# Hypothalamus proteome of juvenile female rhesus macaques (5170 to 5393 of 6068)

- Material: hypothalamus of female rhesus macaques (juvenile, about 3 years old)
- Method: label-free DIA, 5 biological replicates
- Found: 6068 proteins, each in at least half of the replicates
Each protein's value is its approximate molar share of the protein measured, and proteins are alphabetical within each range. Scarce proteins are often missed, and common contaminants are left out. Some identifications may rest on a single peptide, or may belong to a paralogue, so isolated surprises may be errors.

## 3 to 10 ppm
id	protein_name
A0A1D5Q360	
A0A1D5Q386	
A0A1D5QPW8	
A0A1D5QT69	
ADAM11	ADAM metallopeptidase domain 11
AMIGO1	Amphoterin-induced protein 1
ANKIB1	Ankyrin repeat and IBR domain-containing protein 1
ARMC9	LisH domain-containing protein ARMC9
CCM2	CCM2 scaffold protein
COX11	Cytochrome c oxidase assembly protein COX11, mitochondrial
CRABP2	Cellular retinoic acid-binding protein 2
DIAPH2	Diaphanous related formin 2
EGK_04091	UHRF1-binding protein 1-like protein
EGK_04183	Protein phosphatase
EGK_12044	Ras GTPase-activating protein 2
EGK_21164	Ig-like domain-containing protein
GPAA1	Glycosylphosphatidylinositol anchor attachment 1
GRIA4	Glutamate receptor
HAAO	3-hydroxyanthranilate 3,4-dioxygenase
I2CY82	
JAKMIP1	Janus kinase and microtubule interacting protein 1
MCTP1	Multiple C2 and transmembrane domain-containing protein 1
MOSPD2	Motile sperm domain-containing protein 2
NTRK3	Tyrosine-protein kinase receptor
PHYKPL	5-phosphohydroxy-L-lysine phospho-lyase
PNN	Pinin
RASAL2	Ras GTPase-activating protein nGAP isoform 2
RGS10	Regulator of G protein signaling 10
RSL1D1	Ribosomal L1 domain-containing protein 1
SLC10A4	Sodium/bile acid cotransporter 4
SLC5A6	Sodium-dependent multivitamin transporter
SMARCC2	SWI/SNF related, matrix associated, actin dependent regulator of chromatin subfamily c member 2
SNRNP40	U5 small nuclear ribonucleoprotein 40 kDa protein
STIM2	Stromal interaction molecule 2
TFE3	Transcription factor E3

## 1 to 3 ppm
gene_or_accession	protein
A0A0B4J1D0	
A0A1D5Q1G2	
A0A1D5Q211	
A0A1D5Q317	
A0A1D5Q5U3	
A0A1D5Q776	
A0A1D5QBC9	
A0A1D5QCH9	
A0A1D5QDZ5	
A0A1D5QEQ1	
A0A1D5QMD8	
A0A1D5QW16	
A0A1D5QXF1	
A0A1D5QYW4	
A0A1D5R1E8	
A0A1D5R2P7	
A0A1D5RD07	
A0A1D5RFB4	
A0A1D5RK71	
ABCA3	ATP binding cassette subfamily A member 3
ABCB4	ATP binding cassette subfamily B member 4
ABRACL	Costars family protein ABRACL
ACTL6A	Actin-like protein 6A
ADCK5	AarF domain containing kinase 5
ADHFE1	Hydroxyacid-oxoacid transhydrogenase, mitochondrial
ADRA2A	Alpha-2A adrenergic receptor
AGRP	Agouti-related protein
ALKBH4	AlkB homolog 4, lysine demethylase
ANKLE2	Ankyrin repeat and LEM domain-containing protein 2
ANO8	Anoctamin
APC	Adenomatous polyposis coli protein
BCL2L1	Bcl-2-like protein 1
BEX4	Brain expressed X-linked 4
BIRC6	Dual E2 ubiquitin-conjugating enzyme/E3 ubiquitin-protein ligase BIRC6
BTBD2	BTB/POZ domain-containing protein 2
BTD	Biotinidase
C1H1orf50	Chromosome 1 C1orf50 homolog
C2CD4C	C2 calcium-dependent domain-containing protein 4C
CACNG4	Voltage-dependent calcium channel gamma-4 subunit
CALY	Calcyon neuron specific vesicular protein
CCDC51	Coiled-coil domain containing 51
CDKL5	Cyclin-dependent kinase-like 5
CLDN10	Claudin
CNOT9	CCR4-NOT transcription complex subunit 9
CNST	Consortin, connexin sorting protein
CRH	Corticoliberin
CRHBP	Corticotropin-releasing factor-binding protein
CSNK1G1	non-specific serine/threonine protein kinase
CTH	Cystathionine gamma-lyase
CUL9	Cullin 9
DCAF11	DDB1- and CUL4-associated factor 11
DGKG	Diacylglycerol kinase
DOCK5	Dedicator of cytokinesis 5
DPH1	2-(3-amino-3-carboxypropyl)histidine synthase subunit 1
DPH2	2-(3-amino-3-carboxypropyl)histidine synthase subunit 2
DSTYK	Dual serine/threonine and tyrosine protein kinase
DVL1	Dishevelled segment polarity protein 1
EFHA2	EF-hand domain-containing family member A2
EGK_01109	Membrane-associated guanylate kinase, WW and PDZ domain-containing protein 3
EGK_02151	ATP-binding cassette sub-family B member 10, mitochondrial
EGK_02716	5'-3' exoribonuclease
EGK_03515	Tyrosine--tRNA ligase
EGK_03765	Integrin alpha-7
EGK_05093	HCLS1-binding protein 3
EGK_05731	UPAR/Ly6 domain-containing protein
EGK_05987	U4/U6.U5 tri-snRNP-associated 110 kDa protein
EGK_06629	Nuclear pore complex protein Nup98-Nup96
EGK_10584	Small ribosomal subunit protein uS12m
EGK_11346	Golgin B1
EGK_11564	Inter-alpha-trypsin inhibitor heavy chain 4
EGK_14765	Antigen peptide transporter 1
EGK_15697	Ovarian zinc finger protein
EGK_19168	Sperm-associated antigen 1
EHBP1	EH domain binding protein 1
EIF2D	Eukaryotic translation initiation factor 2D
ENKD1	Glucose-fructose oxidoreductase domain-containing protein 2
ENTPD5	nucleoside diphosphate phosphatase
EPN3	Epsin 3
EXTL2	Exostosin-like 2
F6RJP2	
F6RLG5	
F6Y5F5	
F7AS16	
F7B0I7	
F7B665	
F7B7V1	
F7D5C8	
F7D8B2	
F7DZI0	
F7EEB8	
F7FF32	
F7FKQ9	
F7HCK6	
FAM103A1	RNA guanine-7 methyltransferase activating subunit
FBXO44	F-box protein 44
FEZ1	Fasciculation and elongation protein zeta 1
FGF2	Fibroblast growth factor
FKBP15	peptidylprolyl isomerase
FKBP5	peptidylprolyl isomerase
FPGT	Fucose-1-phosphate guanylyltransferase isoform 1
GAB1	GRB2 associated binding protein 1
GDPGP1	GDP-D-glucose phosphorylase 1
GFOD1	Gfo/Idh/MocA-like oxidoreductase domain containing 1
GFRA2	GDNF family receptor alpha-2
GRIA3	Glutamate receptor
GSDMD	Gasdermin D
H9EP75	
HEATR5A	HEAT repeat-containing protein 5A
HEXA	Beta-hexosaminidase
HHATL	Coiled-coil domain containing 13
ICAM1	Intercellular adhesion molecule 1
KALRN	Kalirin
KRT18	Keratin 18
LGI4	Leucine-rich repeat LGI family member 4
LOC697670	Endosome/lysosome-associated apoptosis and autophagy regulator 1
LRIG1	Leucine rich repeats and immunoglobulin like domains 1
LRRK2	Leucine-rich repeat serine/threonine-protein kinase 2
LYN	Tyrosine-protein kinase
MAP3K7	Mitogen-activated protein kinase kinase kinase 7
MCC	MCC regulator of WNT signaling pathway
MGMT	Methylated-DNA--protein-cysteine methyltransferase
MGRN1	E3 ubiquitin-protein ligase
MIB1	E3 ubiquitin-protein ligase MIB1
MROH1	Maestro heat like repeat family member 1
MTCP1NB	Cx9C motif-containing protein 4
MUL1	Mitochondrial ubiquitin ligase activator of NFKB 1
NCAPD2	Condensin complex subunit 1
NFIX	Nuclear factor 1
NOA1	Nitric oxide associated 1
NRDC	Nardilysin convertase
NT5C3B	5'-nucleotidase
NTAQ1	Protein N-terminal glutamine amidohydrolase
OARD1	ADP-ribose glycohydrolase OARD1
PAG1	Phosphoprotein membrane anchor with glycosphingolipid microdomains 1
PARD3	Partitioning defective 3 homolog
PDCL	Phosducin-like protein
PDE4D	Phosphodiesterase
PGS1	CDP-diacylglycerol--glycerol-3-phosphate 3-phosphatidyltransferase
PIGY	Protein preY, mitochondrial
PITRM1	Presequence protease, mitochondrial
PKN1	Serine/threonine-protein kinase N1
PMCH	Pro-MCH
PPP6R1	Protein phosphatase 6 regulatory subunit 1
PRMT7	Protein arginine N-methyltransferase
PRPF31	U4/U6 small nuclear ribonucleoprotein Prp31
PSMG3	Proteasome assembly chaperone 3
PTBP3	Polypyrimidine tract-binding protein 3
PTPRK	Receptor-type tyrosine-protein phosphatase kappa
RETREG3	Reticulophagy regulator family member 3
RHOBTB3	Rho-related BTB domain-containing protein 3
RHPN2	Rhophilin-2
RIOX1	Bifunctional lysine-specific demethylase and histidyl-hydroxylase
RNF14	E3 ubiquitin-protein ligase RNF14
RNF213	E3 ubiquitin-protein ligase RNF213
RPRD1B	Regulation of nuclear pre-mRNA domain-containing protein
SCAF8	SR-related CTD associated factor 8
SCFD2	Sec1 family domain containing 2
SEMA4B	Semaphorin-4B
SF3B6	Splicing factor 3B subunit 6
SGPL1	Sphingosine-1-phosphate lyase 1
SH3PXD2A	SH3 and PX domain-containing protein 2B
SHANK2	SH3 and multiple ankyrin repeat domains 2
SLC25A40	Mitochondrial glutathione transporter SLC25A40
SLC2A5	Solute carrier family 2, facilitated glucose transporter member 5
SLC39A6	Zinc transporter ZIP6
SMAD4	Mothers against decapentaplegic homolog
SMG8	Nonsense-mediated mRNA decay factor SMG8
SNW1	SNW domain-containing protein 1
SNX16	Sorting nexin-16
SNX32	Sorting nexin
SPATA2L	Spermatogenesis-associated protein 2-like protein
STAMBPL1	AMSH-like protease
SYTL5	Synaptotagmin-like protein 5
TACC2	Transforming acidic coiled-coil containing protein 2
TAF10	Transcription initiation factor TFIID subunit 10
TBC1D22B	TBC1 domain family member 22B
TBC1D7	TBC1 domain family member 7
TPGS1	Tubulin polyglutamylase complex subunit 1
TRADD	Tumor necrosis factor receptor type 1-associated DEATH domain protein
TRAF6	TNF receptor-associated factor 6
TRIP12	E3 ubiquitin-protein ligase
U2AF1	U2 small nuclear RNA auxiliary factor 1
UBTD1	Ubiquitin domain containing 1
USP13	Ubiquitin carboxyl-terminal hydrolase
USP35	Ubiquitin specific peptidase 35
VSTM2L	V-set and transmembrane domain-containing protein 2-like protein
XPR1	Solute carrier family 53 member 1
ZC3H14	Zinc finger CCCH domain-containing protein 14
ZFAND1	Zinc finger AN1-type containing 1